# Tb927.10.1500, methionyl-tRNA synthetase, putative in Trypanosoma brucei [Tb927.10.1500:mRNA-p1]

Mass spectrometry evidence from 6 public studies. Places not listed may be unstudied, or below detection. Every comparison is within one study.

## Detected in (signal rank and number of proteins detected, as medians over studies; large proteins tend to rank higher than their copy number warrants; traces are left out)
* cultured cells: rank 310 of 3700 (4 studies, 260 to 710)
* bloodstream form: rank 400 of 3900 (1 study)

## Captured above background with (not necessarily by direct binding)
* CARP3-BirA* proximity labelling vs control — streptavidin pull-downs from Trypanosoma brucei bloodstream forms — 4.4-fold (n=3)
* ALPH1-TurboID (endogenous) vs parental cells without TurboID — streptavidin pull-downs from procyclic Trypanosoma brucei cells — quantified only in ALPH1 endogenous (n=2)